Homo sapiens ATP6V1E1, V-type proton ATPase subunit E 1 (entries 1 to 256 of 1027)

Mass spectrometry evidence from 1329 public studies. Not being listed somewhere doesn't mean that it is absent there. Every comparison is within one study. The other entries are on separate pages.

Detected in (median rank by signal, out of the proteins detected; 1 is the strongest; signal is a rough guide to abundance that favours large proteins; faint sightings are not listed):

- kidney tubules	no. 60 of 5000 (1 study)
- placenta barrier model	no. 78 of 7000 (1 study)
- entorhinal cortex	no. 79 of 4800 (1 study)
- perirhinal cortex	no. 80 of 4900 (1 study)
- CA1 region of hippocampus	no. 92 of 5300 (1 study)
- middle temporal gyrus	no. 80 of 3200 (1 study)
- circulating osteoprogenitor cells	no. 79 of 2900 (1 study)
- sensorimotor cortex	no. 97 of 3200 (1 study)
- hippocampus	no. 120 of 4200 (3 studies, 99 to 280)
- hippocampal graft (Homo sapiens with Mus musculus)	no. 220 of 7600 (1 study)
- temporal cortex	no. 180 of 4800 (2 studies, 130 to 220)
- tumor-associated macrophages	no. 190 of 4700 (2 studies, 25 to 360)
- cerebral cortex	no. 220 of 5500 (5 studies, 160 to 1100)
- skin-derived mast cells	no. 200 of 4100 (1 study)
- microglia	no. 260 of 7200 (1 study)
- pancreatic stellate cells	no. 210 of 4200 (1 study)
- brain	no. 200 of 3800 (7 studies, 140 to 730)
- amygdala	no. 130 of 1700 (1 study)
- osteoblasts	no. 270 of 7100 (1 study)
- prostate cancer organoids	no. 280 of 7100 (1 study)
- mature monocyte-derived dendritic cells (Homo sapiens with human herpesvirus 1)	no. 220 of 3800 (1 study)
- Huh-7 Lunet cells	no. 190 of 2700 (1 study)
- valve interstitial cells	no. 320 of 7600 (1 study)
- monocyte-derived mature dendritic cells	no. 230 of 3900 (1 study)
- macrophages	no. 220 of 3600 (2 studies, 120 to 320)
- mature monocyte-derived dendritic cells	no. 230 of 3800 (1 study)
- pheochromocytoma cells	no. 240 of 3600 (1 study)
- iPSC-derived macrophages	no. 290 of 4500 (4 studies, 160 to 770)
- prefrontal cortex	no. 180 of 1600 (3 studies, 150 to 190)
- premotor cortex	no. 280 of 3700 (1 study)
- monocyte-derived macrophages	no. 290 of 3900 (10 studies, middle half 260 to 310)
- temporal lobe	no. 290 of 3800 (1 study)
- WM239A cells	no. 410 of 7200 (1 study)
- brain parenchyma	no. 120 of 570 (1 study)
- monocyte-derived mature dendritic cells (Homo sapiens with Human alphaherpesvirus 1)	no. 330 of 3900 (1 study)
- motor cortex	no. 290 of 3000 (1 study)
- cerebellum	no. 330 of 3700 (5 studies, 130 to 920)
- iPSC-derived dopaminergic neurons	no. 510 of 8800 (1 study)
- olfactory bulb	no. 300 of 3000 (2 studies, 250 to 350)
- monocyte-derived mature dendritic cells (Homo sapiens with Human alphaherpesvirus 2)	no. 340 of 3900 (1 study)
- telencephalic organoids	no. 420 of 5900 (1 study)
- frontal cortex	no. 340 of 3700 (5 studies, 120 to 430)
- adrenal medulla	no. 270 of 2400 (1 study)
- medulloblastoma tumor	no. 510 of 8300 (1 study)
- HEL cells	no. 420 of 5500 (1 study)
- iPSC-derived microglia	no. 390 of 4800 (4 studies, 190 to 580)
- MD55A3 cells	no. 500 of 7700 (1 study)
- Purkinje cells	no. 350 of 3400 (1 study)
- white matter	no. 270 of 2000 (6 studies, 190 to 440)
- stem cell-derived islets	no. 420 of 4700 (1 study)
- skin organoid epidermis	no. 510 of 7100 (1 study)
- substantia nigra	no. 360 of 3200 (4 studies, 170 to 800)
- kidney tubulointerstitium	no. 530 of 6800 (1 study)
- medulla oblongata	no. 350 of 2900 (1 study)
- parietal cortex	no. 400 of 3700 (1 study)
- CHME3 cells	no. 410 of 3800 (1 study)
- colon cancer cells	no. 530 of 6100 (1 study)
- kidney	no. 350 of 2500 (9 studies, middle half 310 to 450)
- iPSC-derived midbrain dopaminergic neurons	no. 600 of 6800 (2 studies, 520 to 670)
- midbrain organoids	no. 490 of 4400 (2 studies, 370 to 610)
- limbal epithelial stem cells	no. 480 of 4100 (1 study)
- CD4+ CAR-T cells	no. 530 of 5100 (1 study)
- K029A cells	no. 620 of 6600 (1 study)
- mature monocyte-derived dendritic cells (Homo sapiens with human herpesvirus 2)	no. 480 of 3800 (1 study)
- monocytes	no. 420 of 2900 (4 studies, 320 to 500)
- kidney cortex	no. 530 of 4600 (2 studies, 330 to 740)
- iPSC-derived astrocytes (Homo sapiens with JC polyomavirus)	no. 680 of 7600 (1 study)
- Flp-In 293 cells	no. 690 of 7700 (1 study)
- retina	no. 510 of 4100 (2 studies, 500 to 520)
- induced neurons	no. 610 of 5900 (5 studies, 290 to 1200)
- melanoma	no. 680 of 7300 (3 studies, 520 to 870)
- neurons	no. 610 of 5800 (1 study)
- stratum corneum	no. 480 of 3500 (1 study)
- tubulointerstitium	no. 290 of 1300 (1 study)
- SK-N-BE(2)-C cells	no. 560 of 4700 (1 study)
- KM12SM cells	no. 670 of 6700 (1 study)
- IMR-90 cells	no. 720 of 7500 (1 study)
- stem cell-derived cerebral organoids	no. 620 of 5600 (1 study)
- Merkel cell carcinoma xenograft tumor (Homo sapiens with Mus musculus)	no. 860 of 11000 (1 study)
- cortical organoids	no. 580 of 4900 (4 studies, 360 to 930)
- hESC-derived organoids	no. 710 of 7200 (1 study)
- OCI cells	no. 450 of 2900 (1 study)
- TIG-3 cells	no. 690 of 6700 (1 study)
- cortical neurons	no. 390 of 2200 (1 study)
- glomeruli	no. 500 of 3400 (2 studies, 190 to 800)
- double-positive cells	no. 650 of 5800 (1 study)
- buccal epithelial cells	no. 180 of 440 (1 study)
- VL-17A cells	no. 680 of 6100 (1 study)
- patient-derived tumoroids	no. 710 of 6600 (1 study)
- pancreatic neuroendocrine neoplasm	no. 740 of 7000 (1 study)
- epidermis of skin equivalent	no. 540 of 3700 (1 study)
- iPSC-derived midbrain progenitor cells	no. 730 of 6700 (1 study)
- organotypic epidermis	no. 730 of 6700 (1 study)
- leukemic stem/progenitor cells	no. 800 of 7800 (1 study)
- occipital cortex	no. 560 of 3800 (1 study)
- melanoma tumor	no. 480 of 2700 (1 study)
- NP/inner annulus fibrosus	no. 290 of 990 (1 study)
- BT40 cells	no. 630 of 4600 (1 study)
- CaOV3 cells	no. 660 of 5000 (1 study)
- trophectoderm-like cells	no. 880 of 8600 (1 study)
- NCI-H929 cells	no. 880 of 8500 (1 study)
- glioblastoma tumor	no. 540 of 3100 (1 study)
- vertebra	no. 730 of 5700 (1 study)
- giant cell tumor of bone cells	no. 820 of 7000 (1 study)
- brainstem	no. 620 of 4000 (1 study)
- epithelium overlying fibroblastic foci	no. 490 of 2500 (1 study)
- SK-MEL-28 cells	no. 820 of 7000 (2 studies, 810 to 840)
- THP-1 macrophages	no. 690 of 4800 (10 studies, middle half 660 to 740)
- HEK293 Flp-In cells	no. 920 of 8400 (1 study)
- astrocytes (Homo sapiens with Severe acute respiratory syndrome coronavirus 2)	no. 750 of 5600 (1 study)
- teratoma	no. 590 of 3400 (1 study)
- osteosarcoma cells	no. 850 of 7100 (1 study)
- kidney tubular epithelial cells	no. 970 of 9200 (1 study)
- proximal tubular epithelial cells	no. 810 of 6400 (1 study)
- MDA-MB-436 cells	no. 420 of 1600 (1 study)
- peripheral blood mononuclear cells	no. 800 of 5900 (5 studies, 330 to 1500)
- pericytes (Homo sapiens with Severe acute respiratory syndrome coronavirus 2)	no. 840 of 6500 (1 study)
- JJN-3 cells	no. 960 of 8400 (1 study)
- monocytes (Homo sapiens with Zika virus)	no. 560 of 2800 (1 study)
- hepatic stellate cells	no. 840 of 6400 (1 study)
- hTERT RPE-1 cells	no. 930 of 7800 (2 studies, 850 to 1000)
- bone marrow mesenchymal stem cells	no. 670 of 4000 (3 studies, 400 to 1400)
- iPSC-derived astrocytes	no. 880 of 6800 (4 studies, 850 to 1800)
- low-grade serous ovarian carcinoma cell lines	no. 790 of 5500 (1 study)
- retinal pigment epithelium	no. 900 of 7100 (1 study)
- cerebral organoids	no. 860 of 6500 (6 studies, 600 to 2100)
- iPSC-derived neurons	no. 880 of 6800 (6 studies, 400 to 2500)
- astrocytes (Homo sapiens with Human immunodeficiency virus 1 with Severe acute respiratory syndrome coronavirus 2)	no. 810 of 5600 (1 study)
- iPSC-derived endothelial cells	no. 890 of 6700 (1 study)
- blood neutrophils	no. 640 of 3500 (10 studies, middle half 500 to 760)
- gingival fibroblasts (Homo sapiens with Human alphaherpesvirus 1)	no. 780 of 5200 (1 study)
- Hs 578T cells	no. 820 of 5600 (2 studies, 700 to 940)
- pericytes (Homo sapiens with Human immunodeficiency virus 1 with Severe acute respiratory syndrome coronavirus 2)	no. 880 of 6500 (1 study)
- neutrophils	no. 600 of 2900 (5 studies, 130 to 810)
- U-87 MG cells	no. 800 of 5200 (4 studies, 690 to 1200)
- JHOC-5 cells	no. 930 of 6900 (2 studies, 760 to 1100)
- BE(2)-C cells	no. 830 of 5400 (2 studies, 780 to 870)
- synovial membrane	no. 940 of 7000 (1 study)
- KBM-7 cells	no. 980 of 7500 (1 study)
- trophoblast stem cells	no. 820 of 5200 (2 studies, 570 to 1100)
- intestinal organoid monolayers (Homo sapiens with microbial community)	no. 900 of 6300 (1 study)
- luminal progenitor cells	no. 870 of 5800 (1 study)
- germinal vesicle oocytes	no. 880 of 6000 (1 study)
- iPSC-derived cortical neurons	no. 840 of 5500 (2 studies, 270 to 1400)
- anterior lens capsule	no. 850 of 5500 (1 study)
- Ewing sarcoma cells	no. 980 of 7300 (1 study)
- medulloblastoma	no. 1000 of 7700 (2 studies, 490 to 1500)
- Hs68 cells	no. 390 of 1200 (1 study)
- HFFF-TERT fibroblasts (Homo sapiens with Human betaherpesvirus 5)	no. 970 of 7000 (2 studies, 540 to 1400)
- OPM-2 cells	no. 1000 of 8100 (1 study)
- KM12C cells	no. 970 of 6800 (1 study)
- iPSC-derived neural cells	no. 1100 of 8300 (1 study)
- sonicate fluid	no. 620 of 2700 (1 study)
- WI-38 cells	no. 590 of 2500 (1 study)
- pluripotent stem cell-derived neurons	no. 760 of 4100 (1 study)
- high-grade glioma	no. 700 of 3500 (2 studies, 550 to 850)
- dermal microvascular endothelial cells	no. 980 of 6700 (2 studies, 570 to 1400)
- KMS-34 cells	no. 830 of 4700 (1 study)
- synovial fibroblasts	no. 770 of 4100 (2 studies, 640 to 900)
- AMO-1 cells	no. 770 of 3900 (2 studies, 360 to 1200)
- NIH:OVCAR-3 cells	no. 860 of 4900 (1 study)
- 451Lu cells	no. 770 of 4000 (1 study)
- HaCaT cells (Homo sapiens with Human alphaherpesvirus 1)	no. 930 of 5800 (1 study)
- spleen	no. 700 of 3200 (1 study)
- HCA2 fibroblasts	no. 540 of 2000 (1 study)
- dermal fibroblasts	no. 870 of 5000 (9 studies, middle half 690 to 990)
- BEAS-2B cells	no. 890 of 5100 (2 studies, 760 to 1000)
- lentoid bodies	no. 1200 of 8700 (1 study)
- paraganglioma	no. 730 of 3500 (1 study)
- coronary artery smooth muscle cells	no. 740 of 3600 (2 studies, 660 to 830)
- T47D cells	no. 810 of 4300 (8 studies, middle half 660 to 930)
- tumor	no. 980 of 6200 (1 study)
- pelvis	no. 920 of 5400 (1 study)
- bone marrow stromal cells	no. 670 of 2800 (2 studies, 520 to 810)
- 293T cells (Homo sapiens with Severe acute respiratory syndrome coronavirus 2)	no. 1100 of 7600 (1 study)
- HCC1937 cells	no. 800 of 4100 (1 study)
- hepatocyte-like cells	no. 720 of 3300 (1 study)
- pancreatic duct-like organoids	no. 920 of 5200 (2 studies, 860 to 970)
- myospheres	no. 630 of 2500 (1 study)
- colorectal cancer organoids	no. 1000 of 6200 (3 studies, 960 to 1500)
- RC-K8 cells	no. 1100 of 7800 (1 study)
- 2-cell embryo	no. 1000 of 6100 (1 study)
- HFFF2 cells (Homo sapiens with Human betaherpesvirus 5)	no. 1100 of 6800 (1 study)
- intrahepatic cholangiocarcinoma cell lines	no. 660 of 2700 (1 study)
- ACH-3P cells	no. 650 of 2600 (1 study)
- cancer-associated fibroblasts	no. 1100 of 6700 (2 studies, 1000 to 1100)
- THP-1 cells	no. 900 of 4800 (17 studies, middle half 730 to 1200)
- CD8+ CAR-T cells	no. 1000 of 6400 (1 study)
- dentate gyrus	no. 910 of 4900 (1 study)
- OKF6/TERT1 cells	no. 840 of 4100 (1 study)
- fibroblasts (Homo sapiens with human cytomegalovirus)	no. 1100 of 6600 (1 study)
- 92-1 cells	no. 710 of 2900 (1 study)
- honeycomb cyst airway	no. 770 of 3500 (1 study)
- aortic endothelial cells	no. 1000 of 6100 (2 studies, 720 to 1300)
- SEM cells	no. 1200 of 8100 (1 study)
- SK-MEL-239 cells	no. 900 of 4700 (1 study)
- ARPE-19 cells	no. 1100 of 6600 (2 studies, 930 to 1200)
- HUVEC	no. 1100 of 6300 (6 studies, 670 to 1500)
- HK-2 cells	no. 900 of 4600 (2 studies, 420 to 1400)
- mammary xenograft tumor (Homo sapiens with Mus musculus)	no. 1200 of 8100 (1 study)
- skull	no. 860 of 4200 (2 studies, 680 to 1100)
- KCNR cells	no. 1200 of 8700 (1 study)
- BT-549 cells	no. 1000 of 5900 (4 studies, 840 to 2100)
- mammary epithelial and breast cancer cell lines	no. 880 of 4300 (1 study)
- SH-SY5Y cells	no. 1100 of 7100 (15 studies, middle half 1000 to 1300)
- choroid plexus organoids	no. 1100 of 6300 (1 study)
- tear fluid	no. 700 of 2700 (6 studies, 340 to 1000)
- intermediate monocytes	no. 870 of 4100 (1 study)
- esophagus	no. 920 of 4600 (4 studies, 540 to 1500)
- THP-1 cells (Homo sapiens with Semliki Forest virus)	no. 960 of 4900 (1 study)
- breast tumor	no. 780 of 3200 (9 studies, middle half 700 to 1000)
- RD cells (Homo sapiens with Enterovirus A71)	no. 700 of 2600 (1 study)
- red blood cells	no. 380 of 760 (3 studies, 310 to 420)
- Mono-Mac-6 cells	no. 1100 of 6000 (1 study)
- MDA-MB-415 cells	no. 880 of 4000 (1 study)
- mobilized peripheral blood CD34+ cells	no. 1300 of 8300 (1 study)
- cardiac fibroblasts	no. 780 of 3200 (2 studies, 630 to 930)
- epidermal keratinocytes	no. 800 of 3400 (2 studies, 620 to 990)
- QBI-293 cells	no. 1200 of 7000 (1 study)
- temporal artery	no. 900 of 4200 (1 study)
- MV4-11 cells	no. 1100 of 6700 (5 studies, 830 to 1500)
- small airway	no. 710 of 2600 (1 study)
- iPSC-derived neuronal cells	no. 1200 of 7600 (1 study)
- bone marrow	no. 870 of 3800 (2 studies, 680 to 1100)
- Mast97 cells	no. 1300 of 8700 (1 study)
- kidney endothelial cells	no. 1300 of 8500 (1 study)
- A549 cells (Homo sapiens with Simian adenovirus Y25 with Severe acute respiratory syndrome coronavirus 2)	no. 1100 of 6400 (1 study)
- SK-MEL-2 cells	no. 1100 of 6600 (1 study)
- T-ALL cells	no. 990 of 4800 (2 studies, 750 to 1200)
- PL-21 cells	no. 1100 of 5700 (1 study)
- lung endothelial cells	no. 1300 of 8500 (1 study)
- cardiac endothelial cells	no. 1300 of 8400 (1 study)
- NBL-S cells	no. 900 of 3900 (1 study)
- THP-1 cells (Homo sapiens with Mycobacterium marinum)	no. 800 of 3100 (1 study)
- RMG-1 cells	no. 730 of 2500 (1 study)
- fibroblasts (Homo sapiens with Murine respirovirus)	no. 1200 of 7300 (1 study)
- LNCaP AI cells	no. 1200 of 6700 (1 study)
- MRC-5 cells	no. 1000 of 4700 (2 studies, 700 to 1300)
- intestine	no. 750 of 2600 (1 study)
- HFF-1 cells (Homo sapiens with Human betaherpesvirus 5)	no. 1000 of 5100 (1 study)
- IGROV1 cells	no. 1100 of 5200 (1 study)
- neural retina	no. 420 of 810 (1 study)
- pancreatic islets	no. 1000 of 4700 (3 studies, 600 to 1300)
- iPSC-derived retinal pigment epithelium	no. 1300 of 7600 (1 study)
- bronchial epithelial cells	no. 890 of 3600 (2 studies, 650 to 1100)
- endothelial colony forming cells	no. 1400 of 8300 (1 study)
- blood platelets	no. 850 of 3200 (3 studies, 580 to 1100)
- pericytes	no. 1200 of 6500 (1 study)
- AC16 cells	no. 1200 of 6500 (2 studies, 950 to 1500)
- GAMG cells	no. 1200 of 7000 (2 studies, 930 to 1600)
- cancer cell lines	no. 1200 of 6900 (2 studies, 1200 to 1300)
- BT-474 cells	no. 1100 of 5800 (4 studies, 880 to 1400)
- HAP1 cells	no. 1300 of 7100 (10 studies, middle half 1000 to 1600)
- 22Rv1 cells	no. 1100 of 5100 (9 studies, middle half 660 to 1500)
- AML cells	no. 1100 of 5800 (4 studies, 1100 to 1300)
- Huh7 cells	no. 1300 of 7200 (11 studies, middle half 1000 to 1800)